== Proteasome subunit beta (A0A287SPZ1), Hordeum vulgare ==

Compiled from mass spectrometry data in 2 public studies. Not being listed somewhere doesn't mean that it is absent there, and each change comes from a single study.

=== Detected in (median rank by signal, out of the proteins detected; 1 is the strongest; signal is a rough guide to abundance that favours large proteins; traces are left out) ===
root  #640 of 1900 (1 study)
root tip  #1100 of 3900 (1 study)
shoot  #1000 of 1800 (1 study)